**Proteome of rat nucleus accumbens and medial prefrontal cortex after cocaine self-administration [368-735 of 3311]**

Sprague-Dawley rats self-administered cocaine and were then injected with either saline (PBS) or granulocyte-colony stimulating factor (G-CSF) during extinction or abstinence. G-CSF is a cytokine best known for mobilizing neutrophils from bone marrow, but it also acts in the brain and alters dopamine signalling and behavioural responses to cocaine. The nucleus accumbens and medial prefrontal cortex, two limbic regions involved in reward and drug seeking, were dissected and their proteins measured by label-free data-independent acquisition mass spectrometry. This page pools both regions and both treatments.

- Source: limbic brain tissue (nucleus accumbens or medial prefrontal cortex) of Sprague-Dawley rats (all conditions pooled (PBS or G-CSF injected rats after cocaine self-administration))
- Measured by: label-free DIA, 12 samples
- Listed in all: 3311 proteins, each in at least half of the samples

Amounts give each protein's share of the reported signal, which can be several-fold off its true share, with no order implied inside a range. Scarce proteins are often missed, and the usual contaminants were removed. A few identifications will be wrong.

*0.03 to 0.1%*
Aars1; Acot9; Acsl6; Actn2; Actn4; Actr3; Agl; Ak5; Akr1b1; Aldh2; Aldh6a1; Ank2; Anks1b; Anxa3; Ap1b1; Ap3b2; Apoe.
Arpc3; Arpc5l; Atad1; Atic; Atp1b2; Atp2b3; Atp5f1d; Atp5mg; Atp6v1d; Atp6v1g2; Atp8a1; Auh; Bsg; Cadm3; Canx; Capzb; Cbr1.
Cct6a; Cd47; Cd81; Cend1; Cltb; Cndp2; Cnrip1; Cntnap1; Coro1c; Cox6c2; Cplx2; Cpne6; Ctbp1; Ctnnb1; Cyfip1; Dbi; Dctn1.
Ddah1; Ddx39b; Ddx3x; Dlg2; Dnajc2; Dnajc5; Dnm2; Dstn; Echs1; Eef1g; Fahd2a; Fh; Flot1; Flot2; Gad2; Glo1; Gnai1.
Gnaq; Gnaz; Golgb1; Gpd2; Gstm5; Gsto1; Hadha; Hint1; Hist1h1d; Hnrnpa1; Hnrnpd; Hnrnpl; Hnrnpm; Idh1; Idh2; Impa1; Kpnb1.
Lasp1; Letm1; Lgi1; Lmna; Macf1; Maob; Map2k1; Mapk3; Mpp2; Mtch2; Ncald; Ncan; Ncl; Ndufa12; Ndufa8; Ndufs8; Necap1.
Negr1; Nme1; Nme2; Ntm; Nup85; Otub1; Oxr1; Hemoglobin subunit beta-2 (P11517); Pabpc1; Pafah1b1; Palm; Pcbp2; Pcp4; Pdia6; Pdxp; Pfkl; Pgrmc1.
Phyhip; Ppid; Ppp1r7; Ppp3cb; Prex1; Psap; Psmc4; Ptges3; Ptpa; Ptprz1; Qdpr; Rab10; Rab14; Rab1A; Rab2a; Rab3d; Rack1.
Rala; Rasal1; Rph3a; Rpl4; Rplp0; Rps2; Rps3a; Rps7; Rpsa; Rtn4; Rufy3; S100b; Sccpdh; Scrn1; Sept8; Sfxn3; Skp1.
Slc17a7; Sptan1; Srcin1; Sv2b; Syngr3; Tf; Tom1l2; Tpm3; Ttyh1; Txn; Ube2d3; Vamp2; Vim; Wasf1.

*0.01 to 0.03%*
Abr; Acad9; Acat2; Aco1; Acp1; Acsbg1; Actr1a; Actr1b; Adam22; Add3; Ahcyl1; Ahsa1; Alcam; Aldh18a1; Aldh9a1; Alg2; Ank3; Anxa11; Anxa7; Ap3d1; Ap3m2; Atl1; Atp2a3; Atp5f1e; Atp5pf; Atp6v1f; Basp1; Bcat1; Bdh1.
Blvrb; C3; Cadm1; Cadm4; Calb1; Calb2; Camk2g; Caskin1; Cdc42; Cdh13; Cisd1; Cmpk1; Csnk2a1; Dbnl; Ddb1; Ddx1; Ddx5; Dhx9; Diras2; Dnajc11; Dnm3; Dpp10; Dpp6; Dync1li1; Dynll1; Efhd2; Ehd3; Eif5a; Enpp6.
Epdr1; Eprs; Erp29; Esd; Fabp3; Fabp5; Fam49b; Gars1; Gdap1; Git1; Gnai2; Gpd1; Gphn; H1-0; Hadhb; Hnrnpc; Iars2; Impact; Ipo5; Itpka; Itpr1; Kif21a; Klc1; L1cam; Lancl1; Lancl2; LOC100912599; Lrp1; Lrpprc.
Macroh2a1; Madd; Map2k4; Marcks; Mark1; Me1; Mgll; Mgst3; Mthfd1l; Mtpn; Myl6; Nap1l1; Nars; Ndufa2; Ndufa5; Ndufb11; Ndufb4; Ndufb5; Ndufb9; Ndufs4; Ndufs7; Ngef; Nrgn; Nsfl1c; Oat; Ogt; Ola1; P4hb; Pacs1.
Pck2; Pclo; Pcsk1n; Pcyox1; Pdcd6ip; Pde1b; Pdhx; Pgm2l1; Pi4ka; Pin1; Pip5k1c; Pitpna; Ppib; Ppme1; Prkar2a; Psma1; Psma2; Psma6; Psma7; Psmc2; Psmc3; Psmc5; Psmc6; Psmd2; Purb; Histone H2B type 1 (Q00715); Rab18; Rad23b; Rapgef2.
RGD1304884; Rhoa; Rhob; Rnpep; Rock2; Rpl13; Rpl14; Rpl18; Rpl30; Rpl7a; Rplp2; Rps10; Rps16; Rps18; Rps25; Rps4x; Rps8; Rps9; Rtn3; Sars1; Sbf1; Sec22b; Sept6; Septin11; Septin2; Sfpq; Sgip1; Sh3bgrl3; Shank2.
Slc25a13; Slc2a1; Slc2a3; Slc30a3; Slc4a4; Slc6a17; Smap1; Sptb; Sri; Srsf3; Syt7; Taldo1; Tanc2; Tardbp; Tln2; Tmod2; Tpp2; Trim2; Uqcrh; Usp14; Vapa; Vars1; Vat1; Wars1; Wbp2; Wfs1; Ykt6.